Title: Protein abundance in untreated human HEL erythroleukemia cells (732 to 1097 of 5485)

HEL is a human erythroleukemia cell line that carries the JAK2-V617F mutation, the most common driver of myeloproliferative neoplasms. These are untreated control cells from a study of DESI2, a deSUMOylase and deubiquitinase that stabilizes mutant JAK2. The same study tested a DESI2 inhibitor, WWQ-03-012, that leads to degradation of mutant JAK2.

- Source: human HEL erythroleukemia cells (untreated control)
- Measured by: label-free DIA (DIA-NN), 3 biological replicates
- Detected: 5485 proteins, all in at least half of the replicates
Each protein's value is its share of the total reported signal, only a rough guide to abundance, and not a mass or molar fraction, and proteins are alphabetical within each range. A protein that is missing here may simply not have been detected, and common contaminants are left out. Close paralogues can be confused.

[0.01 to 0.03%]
- ATP-binding cassette sub-family F member 1 (ABCF1) [Q8NE71]
- Acetyl-CoA acetyltransferase, cytosolic (ACAT2) [Q9BWD1]
- Acyl-coenzyme A thioesterase 13 (ACOT13) [Q9NPJ3]
- Actin-like protein 6A (ACTL6A) [O96019]
- Aminoacyl tRNA synthase complex-interacting multifunctional protein 2 (AIMP2) [Q13155]
- Aldo-keto reductase family 1 member B1 (AKR1B1) [P15121]
- Annexin A2 (ANXA2) [P07355]
- Annexin A3 (ANXA3) [P12429]
- Annexin A7 (ANXA7) [P20073]
- AP-1 complex subunit mu-1 (AP1M1) [Q9BXS5]
- AP-2 complex subunit alpha-1 (AP2A1) [O95782]
- AP-2 complex subunit beta (AP2B1) [P63010]
- Acylamino-acid-releasing enzyme (APEH) [P13798]
- Apoptosis inhibitor 5 (API5) [Q9BZZ5]
- ADP-ribosylation factor 5 (ARF5) [P84085]
- Rho guanine nucleotide exchange factor 1 (ARHGEF1) [Q92888]
- Actin-related protein 2/3 complex subunit 3 (ARPC3) [O15145]
- Actin-related protein 2/3 complex subunit 4 (ARPC4) [P59998]
- Beta-arrestin-1 (ARRB1) [P49407]
- Acid ceramidase (ASAH1) [Q13510]
- ATP synthase F(1) complex subunit gamma, mitochondrial (ATP5F1C) [P36542]
- ATP synthase F(0) complex subunit k, mitochondrial (ATP5MK) [Q96IX5]
- V-type proton ATPase subunit B, brain isoform (ATP6V1B2) [P21281]
- Bcl-2-like protein 1 (BCL2L1) [Q07817]
- Bridging integrator 2 (BIN2) [Q9UBW5]
- Biliverdin reductase A (BLVRA) [P53004]
- BolA-like protein 2 (BOLA2) [Q9H3K6]
- Transcription factor BTF3 (BTF3) [P20290]
- Tyrosine-protein kinase BTK (BTK) [Q06187]
- Calcyclin-binding protein (CACYBP) [Q9HB71]
- Multifunctional protein CAD (CAD) [P27708]
- Calumenin (CALU) [O43852]
- Cullin-associated NEDD8-dissociated protein 1 (CAND1) [Q86VP6]
- Calpain small subunit 1 (CAPNS1) [P04632]
- Caprin-1 (CAPRIN1) [Q14444]
- Caskin-2 (CASKIN2) [Q8WXE0]
- Cyclin-dependent kinase 1 (CDK1) [P06493]
- Coiled-coil-helix-coiled-coil-helix domain-containing protein 2 (CHCHD2) [Q9Y6H1]
- MICOS complex subunit MIC19 (CHCHD3) [Q9NX63]
- Cytosolic iron-sulfur assembly component 2A (CIAO2A) [Q9H5X1]
- Anamorsin (CIAPIN1) [Q6FI81]
- Cold-inducible RNA-binding protein (CIRBP) [Q14011]
- Cytoskeleton-associated protein 5 (CKAP5) [Q14008]
- Chloride intracellular channel protein 4 (CLIC4) [Q9Y696]
- CCHC-type zinc finger nucleic acid binding protein (CNBP) [P62633]
- Calponin-2 (CNN2) [Q99439]
- 2',3'-cyclic-nucleotide 3'-phosphodiesterase (CNP) [P09543]
- Protein canopy homolog 2 (CNPY2) [Q9Y2B0]
- Coatomer subunit alpha (COPA) [P53621]
- Coatomer subunit beta' (COPB2) [P35606]
- Coronin-1C (CORO1C) [Q9ULV4]
- Cytochrome c oxidase subunit 6C (COX6C) [P09669]
- Cytochrome c oxidase subunit 7A2, mitochondrial (COX7A2) [P14406]
- Cytochrome c oxidase subunit 7C, mitochondrial (COX7C) [P15954]
- Cold shock domain-containing protein E1 (CSDE1) [O75534]
- Casein kinase II subunit alpha (CSNK2A1) [P68400]
- Casein kinase II subunit beta (CSNK2B) [P67870]
- Cleavage stimulation factor subunit 2 (CSTF2) [P33240]
- Dipeptidyl peptidase 1 (CTSC) [P53634]
- Cathepsin D (CTSD) [P07339]
- Spliceosome-associated protein CWC15 homolog (CWC15) [Q9P013]
- Dolichyl-diphosphooligosaccharide--protein glycosyltransferase subunit DAD1 (DAD1) [P61803]
- Drebrin (DBN1) [Q16643]
- m7GpppX diphosphatase (DCPS) [Q96C86]
- Dynactin subunit 2 (DCTN2) [Q13561]
- dCTP pyrophosphatase 1 (DCTPP1) [Q9H773]
- L-xylulose reductase (DCXR) [Q7Z4W1]
- DNA damage-binding protein 1 (DDB1) [Q16531]
- Spliceosome RNA helicase DDX39B (DDX39B) [Q13838]
- Probable ATP-dependent RNA helicase DDX47 (DDX47) [Q9H0S4]
- Probable ATP-dependent RNA helicase DDX6 (DDX6) [P26196]
- Derlin-1 (DERL1) [Q9BUN8]
- Delta(24)-sterol reductase (DHCR24) [Q15392]
- Diablo IAP-binding mitochondrial protein (DIABLO) [Q9NR28]
- H/ACA ribonucleoprotein complex subunit DKC1 (DKC1) [O60832]
- Uncharacterized protein DKFZp686H16220 (DKFZp686H16220) [Q5HYL3]
- Dihydrolipoyllysine-residue succinyltransferase component of 2-oxoglutarate dehydrogenase complex, mitochondrial (DLST) [P36957]
- DnaJ homolog subfamily A member 1 (DNAJA1) [P31689]
- DnaJ homolog subfamily B member 1 (DNAJB1) [P25685]
- DnaJ homolog subfamily B member 11 (DNAJB11) [Q9UBS4]
- DnaJ homolog subfamily C member 2 (DNAJC2) [Q99543]
- DnaJ homolog subfamily C member 7 (DNAJC7) [Q99615]
- DnaJ homolog subfamily C member 8 (DNAJC8) [O75937]
- DnaJ homolog subfamily C member 9 (DNAJC9) [Q8WXX5]
- Dynamin-1-like protein (DNM1L) [O00429]
- DNA (cytosine-5)-methyltransferase 1 (DNMT1) [P26358]
- Protein dpy-30 homolog (DPY30) [Q9C005]
- Protein Dr1 (DR1) [Q01658]
- Thymidylate kinase (DTYMK) [P23919]
- Dynein light chain 2, cytoplasmic (DYNLL2) [Q96FJ2]
- Enoyl-CoA hydratase, mitochondrial (ECHS1) [P30084]
- 116 kDa U5 small nuclear ribonucleoprotein component (EFTUD2) [Q15029]
- Eukaryotic translation initiation factor 1 (EIF1) [P41567]
- Eukaryotic translation initiation factor 2 subunit 3 (EIF2S3) [P41091]
- Eukaryotic translation initiation factor 3 subunit C (EIF3C) [Q99613]
- Eukaryotic translation initiation factor 3 subunit D (EIF3D) [O15371]
- Eukaryotic translation initiation factor 3 subunit J (EIF3J) [O75822]
- Eukaryotic initiation factor 4A-II (EIF4A2) [Q14240]
- Eukaryotic initiation factor 4A-III (EIF4A3) [P38919]
- Eukaryotic translation initiation factor 4 gamma 2 (EIF4G2) [P78344]
- Eukaryotic translation initiation factor 5B (EIF5B) [O60841]
- Elongin-B (ELOB) [Q15370]
- Elongin-C (ELOC) [Q15369]
- Emerin (EMD) [P50402]
- Transcription and mRNA export factor ENY2 (ENY2) [Q9NPA8]
- Endoplasmic reticulum metallopeptidase 1 (ERMP1) [Q7Z2K6]
- Endoplasmic reticulum resident protein 29 (ERP29) [P30040]
- Endoplasmic reticulum resident protein 44 (ERP44) [Q9BS26]
- Extended synaptotagmin-1 (ESYT1) [Q9BSJ8]
- Eukaryotic peptide chain release factor subunit 1 (ETF1) [P62495]
- NF110b (F4ZW66)
- Protein FAM136A (FAM136A) [Q96C01]
- Phenylalanine--tRNA ligase beta subunit (FARSB) [Q9NSD9]
- Farnesyl pyrophosphate synthase (FDPS) [P14324]
- Peptidyl-prolyl cis-trans isomerase FKBP3 (FKBP3) [Q00688]
- Filamin-B (FLNB) [O75369]
- Flotillin-1 (FLOT1) [O75955]
- Ferric-chelate reductase 1 (FRRS1) [Q6ZNA5]
- Far upstream element-binding protein 3 (FUBP3) [Q96I24]
- RNA-binding protein FXR1 (FXR1) [P51114]
- Glucose-6-phosphate 1-dehydrogenase (G6PD) [P11413]
- Glutamate--cysteine ligase regulatory subunit (GCLM) [P48507]
- Stalled ribosome sensor GCN1 (GCN1) [Q92616]
- Gamma-glutamyl hydrolase (GGH) [Q92820]
- Glyoxalase domain-containing protein 4 (GLOD4) [Q9HC38]
- Glutamine synthetase (GLUL) [P15104]
- Glia maturation factor gamma (GMFG) [O60234]
- Guanine nucleotide-binding protein G(I)/G(S)/G(T) subunit beta-1 (GNB1) [P62873]
- Platelet glycoprotein Ib beta chain (GP1BB) [P13224]
- Glutathione peroxidase 1 (GPX1) [P07203]
- Growth factor receptor-bound protein 2 (GRB2) [P62993]
- G-rich sequence factor 1 (GRSF1) [Q12849]
- Eukaryotic peptide chain release factor GTP-binding subunit ERF3A (GSPT1) [P15170]
- Eukaryotic peptide chain release factor GTP-binding subunit ERF3B (GSPT2) [Q8IYD1]
- GTP-binding protein 4 (GTPBP4) [Q9BZE4]
- Histidine--tRNA ligase, cytoplasmic (HARS1) [P12081]
- Histidine--tRNA ligase, mitochondrial (HARS2) [P49590]
- Hematopoietic lineage cell-specific protein (HCLS1) [P14317]
- Histone deacetylase 2 (HDAC2) [Q92769]
- Guanosine-3',5'-bis(diphosphate) 3'-pyrophosphohydrolase MESH1 (HDDC3) [Q8N4P3]
- Hepatocyte growth factor-regulated tyrosine kinase substrate (HGS) [O14964]
- Adenosine 5'-monophosphoramidase HINT2 (HINT2) [Q9BX68]
- Hexokinase-1 (HK1) [P19367]
- HLA class I histocompatibility antigen, C alpha chain (HLA-C) [P10321]
- Porphobilinogen deaminase (HMBS) [P08397]
- Heterogeneous nuclear ribonucleoprotein H2 (HNRNPH2) [P55795]
- Heterogeneous nuclear ribonucleoprotein U-like protein 1 (HNRNPUL1) [Q9BUJ2]
- Heterogeneous nuclear ribonucleoprotein U-like protein 2 (HNRNPUL2) [Q1KMD3]
- Hypoxanthine-guanine phosphoribosyltransferase (HPRT1) [P00492]
- Isoleucine--tRNA ligase, cytoplasmic (IARS1) [P41252]
- Isocitrate dehydrogenase [NADP] cytoplasmic (IDH1) [O75874]
- Isocitrate dehydrogenase [NAD] subunit alpha, mitochondrial (IDH3A) [P50213]
- Interleukin-18 (IL18) [Q14116]
- MICOS complex subunit MIC60 (IMMT) [Q16891]
- Importin-5 (IPO5) [O00410]
- Importin-7 (IPO7) [O95373]
- Isochorismatase domain-containing protein 1 (ISOC1) [Q96CN7]
- Integrin alpha-IIb (ITGA2B) [P08514]
- Integrin alpha-4 (ITGA4) [P13612]
- Jupiter microtubule associated homolog 1 (JPT1) [Q9UK76]
- Jupiter microtubule associated homolog 2 (JPT2) [Q9H910]
- Lysine--tRNA ligase (KARS1) [Q15046]
- Lysine-specific demethylase 3B (KDM3B) [Q7LBC6]
- Lysosome-associated membrane glycoprotein 2 (LAMP2) [P13473]
- Cytosol aminopeptidase (LAP3) [P28838]
- La-related protein 1 (LARP1) [Q6PKG0]
- LIM and SH3 domain protein 1 (LASP1) [Q14847]
- Plastin-2 (LCP1) [P13796]
- Lymphocyte cytosolic protein 2 (LCP2) [Q13094]
- Mitochondrial proton/calcium exchanger protein (LETM1) [O95202]
- Galectin-3-binding protein (LGALS3BP) [Q08380]
- LIM and senescent cell antigen-like-containing domain protein 1 (LIMS1) [P48059]
- Protein LSM14 homolog A (LSM14A) [Q8ND56]
- U6 snRNA-associated Sm-like protein LSm3 (LSM3) [P62310]
- U6 snRNA-associated Sm-like protein LSm4 (LSM4) [Q9Y4Z0]
- U6 snRNA-associated Sm-like protein LSm6 (LSM6) [P62312]
- U6 snRNA-associated Sm-like protein LSm7 (LSM7) [Q9UK45]
- U6 snRNA-associated Sm-like protein LSm8 (LSM8) [O95777]
- Acyl-protein thioesterase 2 (LYPLA2) [O95372]
- Microtubule-actin cross-linking factor 1, isoforms 1/2/3/4/5 (MACF1) [Q9UPN3]
- Mesencephalic astrocyte-derived neurotrophic factor (MANF) [P55145]
- Mitogen-activated protein kinase 1 (MAPK1) [P28482]
- Mitogen-activated protein kinase 14 (MAPK14) [Q16539]
- Muscleblind-like protein 1 (MBNL1) [Q9NR56]
- LRP chaperone MESD (MESD) [Q14696]
- MOB kinase activator 1B (MOB1B/MOB1A) [Q7L9L4]
- mRNA turnover protein 4 homolog (MRTO4) [Q9UKD2]
- DNA mismatch repair protein Msh6 (MSH6) [P52701]
- Metastasis-associated protein MTA2 (MTA2) [O94776]
- Myotrophin (MTPN) [P58546]
- Protein MTSS 1 (MTSS1) [O43312]
- Asparagine--tRNA ligase, cytoplasmic (NARS1) [O43776]
- NAD(P)H-hydrate epimerase (NAXE) [Q8NCW5]
- NADH dehydrogenase [ubiquinone] 1 beta subcomplex subunit 10 (NDUFB10) [O96000]
- NADH dehydrogenase [ubiquinone] 1 beta subcomplex subunit 6 (NDUFB6) [O95139]
- NADH dehydrogenase [ubiquinone] iron-sulfur protein 2, mitochondrial (NDUFS2) [O75306]
- NAD(P) transhydrogenase, mitochondrial (NNT) [Q13423]
- H/ACA ribonucleoprotein complex subunit 3 (NOP10) [Q9NPE3]
- 28S rRNA (cytosine(4447)-C(5))-methyltransferase (NOP2) [P46087]
- Nucleolar protein 56 (NOP56) [O00567]
- Nucleolar protein 58 (NOP58) [Q9Y2X3]
- Puromycin-sensitive aminopeptidase (NPEPPS) [P55786]
- Vesicle-fusing ATPase (NSF) [P46459]
- NSFL1 cofactor p47 (NSFL1C) [Q9UNZ2]
- RNA cytosine C(5)-methyltransferase NSUN2 (NSUN2) [Q08J23]
- Cleavage and polyadenylation specificity factor subunit 5 (NUDT21) [O43809]
- Diphosphoinositol polyphosphate phosphohydrolase 2 (NUDT4) [Q9NZJ9]
- OCIA domain-containing protein 1 (OCIAD1) [Q9NX40]
- Protein O-GlcNAcase (OGA) [O60502]
- Ubiquitin thioesterase OTUB1 (OTUB1) [Q96FW1]
- Serine/threonine-protein kinase OSR1 (OXSR1) [O95747]
- Polyadenylate-binding protein 2 (PABPN1) [Q86U42]
- Platelet-activating factor acetylhydrolase IB subunit alpha2 (PAFAH1B2) [P68402]
- Polyadenylate-binding protein-interacting protein 2 (PAIP2) [Q9BPZ3]
- PEST proteolytic signal-containing nuclear protein (PCNP) [Q8WW12]
- Programmed cell death protein 10 (PDCD10) [Q9BUL8]
- PDZ and LIM domain protein 5 (PDLIM5) [Q96HC4]
- PDZ and LIM domain protein 7 (PDLIM7) [Q9NR12]
- Prefoldin subunit 5 (PFDN5) [Q99471]
- Serine/threonine-protein phosphatase PGAM5, mitochondrial (PGAM5) [Q96HS1]
- Membrane-associated progesterone receptor component 1 (PGRMC1) [O00264]
- Pyridoxal phosphate homeostasis protein (PLPBP) [O94903]
- Polyamine-modulated factor 1-binding protein 1 (PMFBP1) [Q8TBY8]
- Pinin (PNN) [Q9H307]
- Purine nucleoside phosphorylase (PNP) [P00491]
- Amidophosphoribosyltransferase (PPAT) [Q06203]
- Serine/threonine-protein phosphatase 2A 55 kDa regulatory subunit B alpha isoform (PPP2R2A) [P63151]
- Serine/threonine-protein phosphatase 2B catalytic subunit beta isoform (PPP3CB) [P16298]
- Serine/threonine-protein phosphatase 5 (PPP5C) [P53041]
- Palmitoyl-protein thioesterase 1 (PPT1) [P50897]
- Polyglutamine-binding protein 1 (PQBP1) [O60828]
- PR domain zinc finger protein 10 (PRDM10) [Q9NQV6]
- Peroxiredoxin-4 (PRDX4) [Q13162]
- Protein kinase C beta type (PRKCB) [P05771]
- Glucosidase 2 subunit beta (PRKCSH) [P14314]
- Protein arginine N-methyltransferase 1 (PRMT1) [Q99873]
- Pre-mRNA-processing-splicing factor 8 (PRPF8) [Q6P2Q9]
- Ribose-phosphate pyrophosphokinase 1 (PRPS1) [P60891]
- Protein PRRC1 (PRRC1) [Q96M27]
- Proteasome subunit alpha type-2 (PSMA2) [P25787]
- Proteasome subunit alpha type-6 (PSMA6) [P60900]
- Proteasome subunit beta type-3 (PSMB3) [P49720]
- Proteasome subunit beta type-8 (PSMB8) [P28062]
- 26S proteasome regulatory subunit 7 (PSMC2) [P35998]
- 26S proteasome regulatory subunit 6A (PSMC3) [P17980]
- 26S proteasome regulatory subunit 8 (PSMC5) [P62195]
- 26S proteasome regulatory subunit 10B (PSMC6) [P62333]
- 26S proteasome non-ATPase regulatory subunit 11 (PSMD11) [O00231]
- 26S proteasome non-ATPase regulatory subunit 14 (PSMD14) [O00487]
- 26S proteasome non-ATPase regulatory subunit 3 (PSMD3) [O43242]
- 26S proteasome non-ATPase regulatory subunit 4 (PSMD4) [P55036]
- 26S proteasome non-ATPase regulatory subunit 6 (PSMD6) [Q15008]
- Proteasome activator complex subunit 3 (PSME3) [P61289]
- Proline-serine-threonine phosphatase-interacting protein 2 (PSTPIP2) [Q9H939]
- Tyrosine-protein phosphatase non-receptor type 7 (PTPN7) [P35236]
- Pumilio homolog 3 (PUM3) [Q15397]
- Pyrroline-5-carboxylate reductase 1, mitochondrial (PYCR1) [P32322]
- Pyrroline-5-carboxylate reductase 2 (PYCR2) [Q96C36]
- Glutamine--tRNA ligase (QARS1) [P47897]
- Ras-related protein Rab-14 (RAB14) [P61106]
- Ras-related protein Rab-27B (RAB27B) [O00194]
- Ras-related protein Rab-5A (RAB5A) [P20339]
- RNA-binding protein Raly (RALY) [Q9UKM9]
- Ras-related protein Rap-1b-like protein (RAP1BL/RAP1B) [A6NIZ1]
- RNA-binding protein 14 (RBM14) [Q96PK6]
- Splicing factor 45 (RBM17) [Q96I25]
- RNA-binding protein 25 (RBM25) [P49756]
- RNA-binding protein 28 (RBM28) [Q9NW13]
- RNA-binding protein 3 (RBM3) [P98179]
- RNA-binding protein 39 (RBM39) [Q14498]
- Receptor expression-enhancing protein 6 (REEP6) [Q96HR9]
- Replication factor C subunit 2 (RFC2) [P35250]
- Replication factor C subunit 4 (RFC4) [P35249]
- Regulator of G-protein signaling 10 (RGS10) [O43665]
- RNA-binding protein with serine-rich domain 1 (RNPS1) [Q15287]
- Replication protein A 70 kDa DNA-binding subunit (RPA1) [P27694]
- Replication protein A 32 kDa subunit (RPA2) [P15927]
- Large ribosomal subunit protein eL43 (RPL37A) [P61513]
- Dolichyl-diphosphooligosaccharide--protein glycosyltransferase subunit 2 (RPN2) [P04844]
- RNA-splicing ligase RtcB homolog (RTCB) [Q9Y3I0]
- Reticulon-1 (RTN1) [Q16799]
- RNA transcription, translation and transport factor protein (RTRAF) [Q9Y224]
- Scaffold attachment factor B1 (SAFB) [Q15424]
- Small COPII coat GTPase SAR1B (SAR1B) [Q9Y6B6]
- Sterol carrier protein 2 (SCP2) [P22307]
- Succinate dehydrogenase [ubiquinone] iron-sulfur subunit, mitochondrial (SDHB) [P21912]
- Signal peptidase complex catalytic subunit SEC11A (SEC11A) [P67812]
- Protein SEC13 homolog (SEC13) [P55735]
- Protein transport protein Sec31A (SEC31A) [O94979]
- Protein transport protein Sec61 subunit beta (SEC61B) [P60468]
- Septin-11 (SEPTIN11) [Q9NVA2]
- Septin-2 (SEPTIN2) [Q15019]
- Septin-7 (SEPTIN7) [Q16181]
- Septin-9 (SEPTIN9) [Q9UHD8]
- Splicing factor 3A subunit 2 (SF3A2) [Q15428]
- Splicing factor 3B subunit 5 (SF3B5) [Q9BWJ5]
- Monocarboxylate transporter 4 (SLC16A3) [O15427]
- Mitochondrial 2-oxoglutarate/malate carrier protein (SLC25A11) [Q02978]
- ADP/ATP translocase 3 (SLC25A6) [P12236]
- SRA stem-loop-interacting RNA-binding protein, mitochondrial (SLIRP) [Q9GZT3]
- Structural maintenance of chromosomes protein 2 (SMC2) [O95347]
- Structural maintenance of chromosomes protein 4 (SMC4) [Q9NTJ3]
- Synaptosomal-associated protein 23 (SNAP23) [O00161]
- Alpha-synuclein (SNCA) [P37840]
- U5 small nuclear ribonucleoprotein 200 kDa helicase (SNRNP200) [O75643]
- U1 small nuclear ribonucleoprotein C (SNRPC) [P09234]
- Sorbitol dehydrogenase (SORD) [Q00796]
- Signal peptidase complex subunit 2 (SPCS2) [Q15005]
- Sepiapterin reductase (SPR) [P35270]
- Spectrin alpha chain, non-erythrocytic 1 (SPTAN1) [Q13813]
- Signal recognition particle subunit SRP54 (SRP54) [P61011]
- Serine/arginine repetitive matrix protein 1 (SRRM1) [Q8IYB3]
- Serine/arginine-rich splicing factor 4 (SRSF4) [Q08170]
- Serine/arginine-rich splicing factor 9 (SRSF9) [Q13242]
- Signal transducer and activator of transcription 1-alpha/beta (STAT1) [P42224]
- Signal transducer and activator of transcription 5A (STAT5A) [P42229]
- Spermatid perinuclear RNA-binding protein (STRBP) [Q96SI9]
- Succinate--CoA ligase [ADP/GDP-forming] subunit alpha, mitochondrial (SUCLG1) [P53597]
- Succinate--CoA ligase [GDP-forming] subunit beta, mitochondrial (SUCLG2) [Q96I99]
- Small ubiquitin-related modifier 1 (SUMO1) [P63165]
- FACT complex subunit SPT16 (SUPT16H) [Q9Y5B9]
- Transcription elongation factor SPT4 (SUPT4H1) [P63272]
- Surfeit locus protein 4 (SURF4) [O15260]
- Synaptogyrin-2 (SYNGR2) [O43760]
- Antigen peptide transporter 1 (TAP1) [Q03518]
- TBC1 domain family member 5 (TBC1D5) [Q92609]
- Tubulin-folding cofactor B (TBCB) [Q99426]
- TRPM8 channel-associated factor 1 (TCAF1) [Q9Y4C2]
- Transcription elongation factor A protein 1 (TCEA1) [P23193]
- Calcineurin B homologous protein 3 (TESC) [Q96BS2]
- Protein TFG (TFG) [Q92734]
- Transmembrane emp24 domain-containing protein 10 (TMED10) [P49755]
- Transmembrane emp24 domain-containing protein 5 (TMED5) [Q9Y3A6]
- Target of EGR1 protein 1 (TOE1) [Q96GM8]
- Mitochondrial import receptor subunit TOM22 homolog (TOMM22) [Q9NS69]
- Mitochondrial import receptor subunit TOM40 homolog (TOMM40) [O96008]
- Nucleoprotein TPR (TPR) [P12270]
- Translationally-controlled tumor protein (TPT1) [P13693]
- Elongation factor Ts, mitochondrial (TSFM) [P43897]
- Tubulin beta-6 chain (TUBB6) [Q9BUF5]
- Alpha-taxilin (TXLNA) [P40222]
- Thioredoxin domain-containing protein 12 (TXNDC12) [O95881]
- Thioredoxin domain-containing protein 17 (TXNDC17) [Q9BRA2]
- Thymidylate synthase (TYMS) [P04818]
- Ubiquitin-conjugating enzyme E2 K (UBE2K) [P61086]
- Ubiquitin-conjugating enzyme E2 S (UBE2S) [Q16763]
- Ubiquitin-like protein 5 (UBL5) [Q9BZL1]
- Nucleolar transcription factor 1 (UBTF) [P17480]
- UTP--glucose-1-phosphate uridylyltransferase (UGP2) [Q16851]
- Cytochrome b-c1 complex subunit 6, mitochondrial (UQCRH) [P07919]
- Cytochrome b-c1 complex subunit 8 (UQCRQ) [O14949]
- Ubiquitin carboxyl-terminal hydrolase 7 (USP7) [Q93009]
- Synaptic vesicle membrane protein VAT-1 homolog (VAT1) [Q99536]
- Prefoldin subunit 3 (VBP1) [P61758]
- Vinculin (VCL) [P18206]
- Vacuolar ATPase assembly integral membrane protein VMA21 (VMA21) [Q3ZAQ7]
- Vacuolar protein sorting-associated protein VTA1 homolog (VTA1) [Q9NP79]
- Actin nucleation-promoting factor WAS (WAS) [P42768]
- WW domain-binding protein 11 (WBP11) [Q9Y2W2]
- WW domain-binding protein 2 (WBP2) [Q969T9]
- Ribosome biogenesis protein WDR12 (WDR12) [Q9GZL7]
- Methylosome protein WDR77 (WDR77) [Q9BQA1]
- WAS/WASL-interacting protein family member 1 (WIPF1) [O43516]
- 5'-3' exoribonuclease 2 (XRN2) [Q9H0D6]
- Zinc finger CCCH domain-containing protein 15 (ZC3H15) [Q8WU90]
- CAAX prenyl protease 1 homolog (ZMPSTE24) [O75844]